## MRPL30 (Large ribosomal subunit protein uL30m) in Homo sapiens (entries 1 to 222 of 445)

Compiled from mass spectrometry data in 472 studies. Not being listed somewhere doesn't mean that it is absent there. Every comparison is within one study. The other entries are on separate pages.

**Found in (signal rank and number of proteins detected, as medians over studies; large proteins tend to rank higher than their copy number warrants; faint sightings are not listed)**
  OV231 cells | no. 970 of 7200 (1 study)
  DAOY cells | no. 1400 of 7000 (1 study)
  143B cells | no. 1200 of 4500 (1 study)
  Merkel cell carcinoma xenograft tumor (Homo sapiens with Mus musculus) | no. 1900 of 11000 (1 study)
  D283 Med cells | no. 2000 of 9600 (1 study)
  PEO1 cells | no. 1700 of 6300 (1 study)
  pericytes (Homo sapiens with Severe acute respiratory syndrome coronavirus 2) | no. 1700 of 6500 (1 study)
  T-REx-293 cells | no. 2100 of 8900 (1 study)
  SEM cells | no. 2000 of 8100 (1 study)
  TIG-3 cells | no. 1800 of 6700 (1 study)
  MCF7 and T47D cells | no. 2000 of 7400 (1 study)
  pericytes (Homo sapiens with Human immunodeficiency virus 1 with Severe acute respiratory syndrome coronavirus 2) | no. 1800 of 6500 (1 study)
  LNCaP AI cells | no. 1900 of 6700 (1 study)
  iPSC-derived cardiomyocytes | no. 1900 of 6200 (3 studies, 1600 to 4800)
  pericytes | no. 2000 of 6500 (1 study)
  OV81.2 cells | no. 2100 of 7200 (1 study)
  EBC-1 cells | no. 1800 of 5000 (2 studies, 1600 to 2000)
  Huh7 cells (Homo sapiens with MERS coronavirus) | no. 2200 of 6900 (1 study)
  breast cell lines | no. 1300 of 2300 (1 study)
  HEK293T cells (Homo sapiens with Severe acute respiratory syndrome coronavirus 2) | no. 2000 of 5200 (1 study)
  T2 cells | no. 1900 of 4700 (1 study)
  gastric cancer cell lines | no. 2400 of 7500 (1 study)
  N/TERT-1 keratinocytes | no. 2300 of 6900 (1 study)
  fibroblasts (Homo sapiens with Human betaherpesvirus 5) | no. 2300 of 6900 (1 study)
  NCI-H1975 cells | no. 2500 of 7900 (1 study)
  HEL cells | no. 2100 of 5500 (1 study)
  Ishikawa cells | no. 2300 of 6800 (1 study)
  BLM cells | no. 2500 of 7700 (1 study)
  cancer cell lines | no. 2400 of 6900 (2 studies, 1000 to 3800)
  rectal cancer | no. 1900 of 4000 (1 study)
  LS180 cells | no. 3100 of 11000 (1 study)
  OVCAR-3 cells | no. 2800 of 8700 (2 studies, 1300 to 4200)
  pancreatic cancer cells | no. 2400 of 6300 (3 studies, 1700 to 3000)
  astrocytes (Homo sapiens with Human immunodeficiency virus 1 with Severe acute respiratory syndrome coronavirus 2) | no. 2200 of 5600 (1 study)
  Expi293F cells | no. 1700 of 3400 (1 study)
  intracellular in epithelial cells (Pseudomonas aeruginosa with Homo sapiens) | no. 1900 of 4200 (1 study)
  soleus muscle | no. 2300 of 5800 (1 study)
  bone marrow plasma cells | no. 2100 of 4900 (2 studies, 1600 to 2600)
  SNU-C5 cells (Homo sapiens with Escherichia coli) | no. 2900 of 9100 (1 study)
  iPSC-derived cardioids | no. 2100 of 4600 (1 study)
  Caco-2 cells | no. 2400 of 5900 (2 studies, 2000 to 2700)
  mammary xenograft tumor (Homo sapiens with Mus musculus) | no. 2800 of 8100 (1 study)
  SK-MEL-147 cells | no. 2800 of 8000 (1 study)
  HMC3 cells | no. 2800 of 8100 (2 studies, 2000 to 3600)
  SNU-C5 cells | no. 2800 of 8000 (1 study)
  skeletal muscle fibers | no. 1500 of 2400 (1 study)
  iPSC-derived myoblasts | no. 2400 of 5700 (1 study)
  NCI-H23 cells | no. 2500 of 6100 (2 studies, 1500 to 3500)
  WPMY-1 cells | no. 1800 of 3100 (1 study)
  hepatocytes | no. 2300 of 5200 (1 study)
  PLB-985 cells | no. 2500 of 5900 (1 study)
  astrocytes (Homo sapiens with Severe acute respiratory syndrome coronavirus 2) | no. 2400 of 5600 (1 study)
  HK-2 cells (Homo sapiens with Severe acute respiratory syndrome coronavirus 2) | no. 2100 of 4300 (1 study)
  CuFi-5 cells | no. 1900 of 3700 (1 study)
  KM12 cells | no. 2400 of 5500 (2 studies, 2100 to 2700)
  astrocytes | no. 2400 of 5600 (1 study)
  Calu-3 cells (Homo sapiens with Severe acute respiratory syndrome coronavirus 2) | no. 2800 of 7400 (3 studies, 1800 to 4300)
  A431 cells | no. 2900 of 7900 (3 studies, 2600 to 5000)
  fibroblasts | no. 2700 of 6800 (1 study)
  SK-MEL-2 cells | no. 2700 of 6600 (1 study)
  Calu-3 cells | no. 2900 of 7400 (2 studies, 1500 to 4200)
  proximal tubular epithelial cells | no. 2700 of 6400 (1 study)
  renal proximal tubular epithelial cells | no. 2700 of 6400 (1 study)
  SIG-M5 cells | no. 2600 of 5800 (1 study)
  iPSC-derived cardiac cells | no. 2800 of 6800 (1 study)
  prostate tumor orthograft (Homo sapiens with Mus musculus) | no. 1800 of 3000 (1 study)
  lymphoma cell lines | no. 3300 of 9100 (1 study)
  SK-OV-3 cells | no. 2100 of 3900 (1 study)
  HMy2.C1R cells | no. 3000 of 7700 (1 study)
  IMR-90 cells | no. 3000 of 7500 (1 study)
  SD-1 cells | no. 2600 of 5700 (1 study)
  OCI-AML3 cells | no. 2300 of 4500 (2 studies, 1500 to 3200)
  MV4-11 cells | no. 2800 of 6300 (6 studies, 2100 to 4200)
  RPE1 cells | no. 2500 of 5100 (2 studies, 2400 to 2600)
  A549-ACE2 cells (Homo sapiens with Severe acute respiratory syndrome-related coronavirus) | no. 2600 of 5700 (1 study)
  differentiated neural progenitor cells | no. 2700 of 5900 (1 study)
  renal proximal tubular epithelial cells (Homo sapiens with BK polyomavirus) | no. 2800 of 6400 (1 study)
  LNCaP cells | no. 2800 of 6600 (3 studies, 2400 to 3900)
  colorectal cancer organoids | no. 2800 of 6300 (2 studies, 2700 to 2900)
  dermal fibroblasts | no. 3000 of 7200 (2 studies, 2600 to 3400)
  ME-1 cells | no. 2700 of 5800 (1 study)
  EOL-1 cells | no. 2700 of 5900 (1 study)
  stem cell-derived islets | no. 2400 of 4700 (1 study)
  HepG2 cells | no. 3100 of 7700 (13 studies, middle half 2500 to 4000)
  HL-60 cells | no. 2700 of 5500 (2 studies, 1900 to 3400)
  glioblastoma cells | no. 3000 of 7200 (3 studies, 2100 to 5400)
  BE(2)-C cells | no. 3100 of 7400 (1 study)
  THP-1 macrophages | no. 2700 of 5500 (3 studies, 2500 to 3500)
  A549 cells | no. 2900 of 6500 (14 studies, middle half 2400 to 3400)
  fibroblasts (Homo sapiens with human cytomegalovirus) | no. 2900 of 6600 (1 study)
  RD cells | no. 3200 of 7700 (2 studies, 2800 to 3500)
  head and neck squamous cell carcinoma tumor | no. 3500 of 9200 (1 study)
  A549-ACE2 cells (Homo sapiens with Severe acute respiratory syndrome coronavirus 2) | no. 2700 of 5400 (2 studies)
  embryonic stem cells | no. 3300 of 8100 (4 studies, 2000 to 6200)
  iPSC-derived neuronal cells | no. 3200 of 7600 (1 study)
  MOLT-4 cells | no. 2900 of 6100 (1 study)
  urothelial tumoroids | no. 2300 of 3800 (1 study)
  MD55A3 cells | no. 3200 of 7700 (1 study)
  Caco-2 cells (Homo sapiens with Severe acute respiratory syndrome coronavirus 2) | no. 2600 of 4900 (3 studies, 2000 to 2900)
  cultured breast cell line | no. 3100 of 6900 (1 study)
  Hep3B2.1-7 cells | no. 3000 of 6600 (1 study)
  prostate cancer organoids | no. 3100 of 7100 (1 study)
  WM239A cells | no. 3200 of 7200 (1 study)
  NCI-H2030 cells | no. 2800 of 5600 (2 studies, 2600 to 3000)
  iPSC-derived astrocytes | no. 2900 of 6000 (2 studies, 1800 to 3900)
  HEK293T cells | no. 3000 of 6300 (17 studies, middle half 2400 to 4000)
  A549 cells (Homo sapiens with Severe acute respiratory syndrome coronavirus 2) | no. 2900 of 6000 (2 studies, 2700 to 3100)
  mobilized peripheral blood CD34+ cells | no. 3400 of 8300 (1 study)
  CD4+ CAR-T cells | no. 2700 of 5100 (1 study)
  patient-derived glioblastoma cells | no. 2400 of 4100 (1 study)
  pancreatic neuroendocrine neoplasm | no. 3200 of 7000 (1 study)
  iPSC-derived neurons | no. 3100 of 6800 (4 studies, 2800 to 5200)
  ML-2 cells | no. 2900 of 5800 (1 study)
  LS174T cells | no. 2900 of 6000 (1 study)
  EGI-1 cells | no. 2900 of 5800 (1 study)
  A549 cells (Homo sapiens with Influenza A virus) | no. 3500 of 8600 (3 studies, 2900 to 4300)
  H441 cells | no. 3300 of 7600 (3 studies, 1700 to 4700)
  prostate cancer cells | no. 3500 of 8400 (2 studies, 3000 to 4000)
  MCF10A cells | no. 3100 of 6800 (6 studies, 1500 to 5000)
  MM6 cells | no. 2900 of 5900 (1 study)
  SK-BR-3 cells | no. 2900 of 5600 (1 study)
  HCT116 cells | no. 3100 of 6500 (18 studies, middle half 2500 to 3400)
  PANC-1 cells | no. 3400 of 7800 (3 studies, 2300 to 3800)
  SKM-1 cells | no. 3000 of 6000 (1 study)
  KG-1 cells | no. 3000 of 6000 (1 study)
  Jurkat cells | no. 3300 of 7500 (5 studies, 3100 to 5500)
  BT-474 cells | no. 3400 of 7700 (2 studies, 3200 to 3600)
  BeWo b30 cells | no. 2400 of 4000 (1 study)
  Huh7 cells (Homo sapiens with Severe acute respiratory syndrome coronavirus 2) | no. 3000 of 5900 (2 studies, 2800 to 3100)
  DLD-1 cells | no. 3700 of 9300 (2 studies, 2600 to 4800)
  A549-ACE2 cells | no. 2900 of 5400 (2 studies, 2700 to 3000)
  293T cells (Homo sapiens with Severe acute respiratory syndrome coronavirus 2) | no. 3400 of 7600 (1 study)
  Huh7 cells | no. 3400 of 7500 (8 studies, middle half 2600 to 4400)
  RKO cells | no. 3300 of 7300 (2 studies, 2300 to 4400)
  RS4;11 cells | no. 3000 of 5800 (1 study)
  RH36 cells | no. 2500 of 4300 (1 study)
  PSN1 cells | no. 3700 of 8900 (1 study)
  U-87 MG cells | no. 3500 of 7900 (2 studies, 2800 to 4100)
  LPS141 cells | no. 3600 of 8200 (1 study)
  NB4 cells | no. 3000 of 6000 (1 study)
  LS1034 cells | no. 3500 of 7900 (1 study)
  SCaBER cells | no. 2900 of 5400 (1 study)
  VCaP cells | no. 3100 of 6300 (2 studies, 2700 to 3500)
  right atrium | no. 2900 of 5200 (2 studies, 2600 to 3200)
  HEK293 cells | no. 3300 of 7100 (26 studies, middle half 2500 to 4300)
  SK-HEP-1 cells | no. 2400 of 3600 (1 study)
  stem cell-derived cerebral organoids | no. 3000 of 5600 (1 study)
  SW1463 cells | no. 3700 of 8600 (1 study)
  iPSC-derived macrophages | no. 3800 of 9100 (1 study)
  THP-1 cells (Homo sapiens with Semliki Forest virus) | no. 2800 of 4900 (1 study)
  low-grade serous ovarian carcinoma cell lines | no. 3000 of 5500 (1 study)
  osteosarcoma cells | no. 3400 of 7100 (1 study)
  293T cells | no. 3500 of 7600 (1 study)
  K562 cells | no. 3300 of 6900 (9 studies, middle half 2800 to 3500)
  peripheral blood mononuclear cells | no. 3200 of 6500 (2 studies, 3200 to 3300)
  HT-29 cells | no. 3700 of 8300 (4 studies, 980 to 4400)
  neuroblastoma cells | no. 2500 of 3800 (1 study)
  NB1 cells | no. 3700 of 8300 (2 studies)
  MDA-MB-231 cells | no. 3200 of 6200 (9 studies, middle half 2900 to 3700)
  SK-MEL-28 cells | no. 4200 of 11000 (1 study)
  cardiac organoids | no. 3300 of 6600 (1 study)
  giant cell tumor of bone cells | no. 3400 of 7000 (1 study)
  SK-N-SH cells (Homo sapiens with Severe acute respiratory syndrome coronavirus 2) | no. 2800 of 4600 (1 study)
  BT-20 cells | no. 3700 of 8100 (1 study)
  HFFF2 cells | no. 3400 of 6700 (1 study)
  GP2d cells | no. 3200 of 6200 (1 study)
  colon | no. 2700 of 4300 (1 study)
  telencephalic organoids | no. 3200 of 5900 (1 study)
  HEL92.1.7 cells | no. 3200 of 5800 (1 study)
  NCI-H660 cells | no. 4000 of 9500 (1 study)
  OCI-AML5 cells | no. 3200 of 5900 (1 study)
  CD4+ T cells | no. 3600 of 7700 (1 study)
  MCF-7 cells | no. 3400 of 6700 (14 studies, middle half 2800 to 3900)
  MOLM-13 cells | no. 3600 of 7600 (2 studies, 3300 to 4000)
  bladder cancer cell lines | no. 2900 of 4900 (1 study)
  MIA PaCa-2 cells | no. 3400 of 6500 (6 studies, 3000 to 4700)
  SET-2 cells | no. 3200 of 5900 (1 study)
  lung endothelial cells | no. 3900 of 8500 (1 study)
  RC-K8 cells | no. 3700 of 7800 (1 study)
  HFFF-TERT fibroblasts (Homo sapiens with human cytomegalovirus) | no. 3600 of 7300 (1 study)
  SW620 cells | no. 3600 of 7200 (2 studies, 3400 to 3700)
  U937 cells | no. 3100 of 5400 (4 studies, 2600 to 4100)
  AC16 cells (Homo sapiens with Severe acute respiratory syndrome coronavirus 2) | no. 2800 of 4400 (1 study)
  MM.1S cells | no. 3400 of 6400 (6 studies, 2000 to 4800)
  induced hepatocytes | no. 3200 of 5900 (1 study)
  leukemic stem/progenitor cells | no. 3700 of 7800 (1 study)
  dermal lymphatic endothelial cells | no. 2900 of 4600 (1 study)
  22Rv1 cells | no. 3100 of 5200 (5 studies, 2500 to 3200)
  MDA-MB-468 cells | no. 3500 of 6700 (3 studies, 3400 to 4000)
  iPSC-derived astrocytes (Homo sapiens with JC polyomavirus) | no. 3700 of 7600 (1 study)
  kidney endothelial cells | no. 3900 of 8500 (1 study)
  microglia | no. 3600 of 7200 (1 study)
  HFFF2 cells (Homo sapiens with Human betaherpesvirus 5) | no. 3500 of 6800 (1 study)
  AML cells | no. 3300 of 6000 (3 studies, 2900 to 3400)
  KG-1a cells | no. 3300 of 6000 (1 study)
  MEG-01 cells | no. 3700 of 7300 (2 studies, 2900 to 4400)
  HEK293 Flp-In cells | no. 4000 of 8400 (1 study)
  bone marrow mesenchymal stem cells | no. 3600 of 7100 (1 study)
  KYSE-270 cells | no. 3900 of 8300 (1 study)
  A-498 cells | no. 3700 of 7400 (1 study)
  JeKo-1 cells | no. 3200 of 5500 (1 study)
  HT-1080 cells | no. 3600 of 6900 (2 studies, 2300 to 5000)
  AMO-1 cells | no. 3200 of 5300 (1 study)
  BT-549 cells | no. 3700 of 7200 (2 studies, 3400 to 4000)
  monocytes | no. 2700 of 3900 (1 study)
  HPAC cells | no. 3400 of 6100 (1 study)
  left ventricle | no. 3500 of 6200 (3 studies, 2700 to 3700)
  A375 cells | no. 3800 of 7400 (6 studies, 3100 to 4900)
  THP-1 cells | no. 3500 of 6200 (6 studies, 2200 to 4100)
  HaCaT cells | no. 3700 of 7100 (4 studies, 1700 to 4200)
  Ramos cells | no. 3600 of 6700 (2 studies, 3600 to 3700)
  keratinocytes | no. 2900 of 4400 (2 studies, 2600 to 3300)
  left atrium | no. 3200 of 5300 (1 study)
  bronchial epithelial cells | no. 3300 of 5500 (1 study)
  skin tumor | no. 3600 of 6500 (1 study)
  peripheral blood leukemia cells | no. 3400 of 5600 (1 study)
  A549-hACE2 cells (Homo sapiens with Severe acute respiratory syndrome coronavirus 2) | no. 3700 of 6700 (1 study)
  bronchial epithelial cells (Homo sapiens with Severe acute respiratory syndrome coronavirus 2) | no. 3300 of 5400 (1 study)
  KM12L4a cells | no. 3400 of 5600 (1 study)
  aortic endothelial cells | no. 4200 of 8600 (1 study)
  T47D cells | no. 3600 of 6200 (2 studies, 3300 to 3900)
  pancreatic stellate cells | no. 3000 of 4200 (1 study)